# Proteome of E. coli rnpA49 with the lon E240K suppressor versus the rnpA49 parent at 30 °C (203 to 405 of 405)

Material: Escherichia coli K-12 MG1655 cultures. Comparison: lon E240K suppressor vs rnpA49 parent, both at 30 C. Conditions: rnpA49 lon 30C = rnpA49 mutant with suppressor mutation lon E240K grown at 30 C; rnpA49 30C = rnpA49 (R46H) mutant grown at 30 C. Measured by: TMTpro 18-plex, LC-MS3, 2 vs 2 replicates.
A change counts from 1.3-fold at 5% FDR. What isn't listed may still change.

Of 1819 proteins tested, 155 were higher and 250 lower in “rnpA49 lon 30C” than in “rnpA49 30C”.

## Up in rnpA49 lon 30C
hslV | 1.4×, 2/2 agree
codA | 1.4×, 2/2 agree
ggaR | 1.4×, 2/2 agree
talA | 1.4×, 2/2 agree
ybaL | 1.4×, 2/2 agree
aceE | 1.4×, 2/2 agree
ubiG | 1.4×, 2/2 agree
dnaQ | 1.4×, 2/2 agree
groES | 1.4×, 2/2 agree
malZ | 1.4×, 2/2 agree
sodA | 1.4×, 2/2 agree
mdaB | 1.4×, 2/2 agree
pitA | 1.4×, 2/2 agree
purK | 1.4×, 2/2 agree
prlF | 1.4×, 2/2 agree
ebgR | 1.4×, 2/2 agree
ynhG | 1.4×, 2/2 agree
dgcJ | 1.4×, 2/2 agree
purT | 1.4×, 2/2 agree
mraY | 1.4×, 2/2 agree
nth | 1.4×, 2/2 agree
yejF | 1.4×, 2/2 agree
ykgF | 1.4×, 2/2 agree
ndh | 1.4×, 2/2 agree
waaC | 1.4×, 2/2 agree
insC4 | 1.4×, 2/2 agree
purL | 1.4×, 2/2 agree
rlmJ | 1.4×, 2/2 agree
yojI | 1.4×, 2/2 agree
ilvB | 1.3×, 2/2 agree
rlmF | 1.3×, 2/2 agree
vsr | 1.3×, 2/2 agree
rlmD | 1.3×, 2/2 agree
glmM | 1.3×, 2/2 agree
yciE | 1.3×, 2/2 agree
yjdN | 1.3×, 2/2 agree
gpmI | 1.3×, 2/2 agree
ybhA | 1.3×, 2/2 agree
cyoB | 1.3×, 2/2 agree
ycbX | 1.3×, 2/2 agree
zur | 1.3×, 2/2 agree
proXp-y | 1.3×, 2/2 agree
bcsE | 1.3×, 2/2 agree
rlmG | 1.3×, 2/2 agree
yqhD | 1.3×, 2/2 agree
groEL | 1.3×, 2/2 agree
cynR | 1.3×, 2/2 agree
murC | 1.3×, 2/2 agree
thiI | 1.3×, 2/2 agree
yfcL | 1.3×, 2/2 agree
curA | 1.3×, 2/2 agree
rffG | 1.3×, 2/2 agree
recG | 1.3×, 2/2 agree
narG | 1.3×, 2/2 agree

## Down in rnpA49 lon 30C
gfcE | 1.8×, 2/2 agree
obgE | 1.8×, 2/2 agree
astA | 1.8×, 2/2 agree
sdhA | 1.8×, 2/2 agree
caiA | 1.8×, 2/2 agree
oppA | 1.7×, 2/2 agree
idnO | 1.7×, 2/2 agree
galS | 1.7×, 2/2 agree
nagE | 1.7×, 2/2 agree
ggt | 1.7×, 2/2 agree
ygdI | 1.7×, 2/2 agree
efeO | 1.7×, 2/2 agree
ytfJ | 1.7×, 2/2 agree
nanM | 1.7×, 2/2 agree
ilvD | 1.7×, 2/2 agree
puuR | 1.7×, 2/2 agree
fadI | 1.7×, 2/2 agree
ygiS | 1.7×, 2/2 agree
yeaG | 1.7×, 2/2 agree
gabT | 1.7×, 2/2 agree
hisH | 1.7×, 2/2 agree
fumA | 1.7×, 2/2 agree
hisJ | 1.7×, 2/2 agree
aspA | 1.7×, 2/2 agree
ybaV | 1.7×, 2/2 agree
yagE | 1.7×, 2/2 agree
ebgA | 1.7×, 2/2 agree
narQ | 1.7×, 2/2 agree
yffB | 1.7×, 2/2 agree
fucO | 1.7×, 2/2 agree
xylB | 1.7×, 2/2 agree
frdB | 1.7×, 2/2 agree
gatY | 1.7×, 2/2 agree
narZ | 1.7×, 2/2 agree
agp | 1.6×, 2/2 agree
yjhG | 1.6×, 2/2 agree
cycA | 1.6×, 2/2 agree
argD | 1.6×, 2/2 agree
hisQ | 1.6×, 2/2 agree
ytfQ | 1.6×, 2/2 agree
ydcI | 1.6×, 2/2 agree
ynjA | 1.6×, 2/2 agree
astE | 1.6×, 2/2 agree
lpoB | 1.6×, 2/2 agree
arnA | 1.6×, 2/2 agree
ndk | 1.6×, 2/2 agree
yghJ | 1.6×, 2/2 agree
lsrR | 1.6×, 2/2 agree
leuB | 1.6×, 2/2 agree
yegR | 1.6×, 2/2 agree
nrdD | 1.6×, 2/2 agree
hisA | 1.6×, 2/2 agree
malE | 1.6×, 2/2 agree
aceB | 1.6×, 2/2 agree
malT | 1.6×, 2/2 agree
cueR | 1.6×, 2/2 agree
uspG | 1.6×, 2/2 agree
pliG | 1.5×, 2/2 agree
sucB | 1.5×, 2/2 agree
frdA | 1.5×, 2/2 agree
glcB | 1.5×, 2/2 agree
gdhA | 1.5×, 2/2 agree
rbbA | 1.5×, 2/2 agree
malM | 1.5×, 2/2 agree
garR | 1.5×, 2/2 agree
etk | 1.5×, 2/2 agree
sbp | 1.5×, 2/2 agree
dicA | 1.5×, 2/2 agree
cpdB | 1.5×, 2/2 agree
aphA | 1.5×, 2/2 agree
hyaE | 1.5×, 2/2 agree
bioD2 | 1.5×, 2/2 agree
uxuB | 1.5×, 2/2 agree
bioA | 1.5×, 2/2 agree
icd | 1.5×, 2/2 agree
ilvE | 1.5×, 2/2 agree
rbsB | 1.5×, 2/2 agree
dacC | 1.5×, 2/2 agree
patD | 1.5×, 2/2 agree
ycgB | 1.4×, 2/2 agree
sucA | 1.4×, 2/2 agree
yhiI | 1.4×, 2/2 agree
mqo | 1.4×, 2/2 agree
lrp | 1.4×, 2/2 agree
gpr | 1.4×, 2/2 agree
pntB | 1.4×, 2/2 agree
dmsA | 1.4×, 2/2 agree
zntA | 1.4×, 2/2 agree
maeB | 1.4×, 2/2 agree
yqeF | 1.4×, 2/2 agree
putP | 1.4×, 2/2 agree
gatA | 1.4×, 2/2 agree
cspA | 1.4×, 2/2 agree
ilvA | 1.4×, 2/2 agree
ydgA | 1.4×, 2/2 agree
aldB | 1.4×, 2/2 agree
yibF | 1.4×, 2/2 agree
metAS | 1.4×, 2/2 agree
kdgK | 1.4×, 2/2 agree
ydeJ | 1.4×, 2/2 agree
metN | 1.4×, 2/2 agree
ypfN | 1.4×, 2/2 agree
glnH | 1.4×, 2/2 agree
phoU | 1.4×, 2/2 agree
pfkB | 1.4×, 2/2 agree
narU | 1.4×, 2/2 agree
pdxI | 1.4×, 2/2 agree
yihX | 1.4×, 2/2 agree
rnr | 1.4×, 2/2 agree
acrD | 1.4×, 2/2 agree
otsA | 1.4×, 2/2 agree
lsrB | 1.4×, 2/2 agree
ydcL | 1.4×, 2/2 agree
artI | 1.4×, 2/2 agree
hexR | 1.4×, 2/2 agree
mscM | 1.4×, 2/2 agree
mcbR | 1.4×, 2/2 agree
yebY | 1.4×, 2/2 agree
pepT | 1.4×, 2/2 agree
mtlA | 1.4×, 2/2 agree
narP | 1.4×, 2/2 agree
feaB | 1.3×, 2/2 agree
argB | 1.3×, 2/2 agree
otsB | 1.3×, 2/2 agree
dadX | 1.3×, 2/2 agree
rlmB | 1.3×, 2/2 agree
yfeK | 1.3×, 2/2 agree
dsdA | 1.3×, 2/2 agree
oppC | 1.3×, 2/2 agree
gatZ | 1.3×, 2/2 agree
cobT | 1.3×, 2/2 agree
fabB | 1.3×, 2/2 agree
yegU | 1.3×, 2/2 agree
hisP | 1.3×, 2/2 agree
dtd | 1.3×, 2/2 agree
aroG | 1.3×, 2/2 agree
rplT | 1.3×, 2/2 agree
oppB | 1.3×, 2/2 agree
amiA | 1.3×, 2/2 agree
araA | 1.3×, 2/2 agree
artJ | 1.3×, 2/2 agree
macA | 1.3×, 2/2 agree
mmuM | 1.3×, 2/2 agree
clsA | 1.3×, 2/2 agree
fepB | 1.3×, 2/2 agree
nei | 1.3×, 2/2 agree
glpD | 1.3×, 2/2 agree
trpA | 1.3×, 2/2 agree
metF | 1.3×, 2/2 agree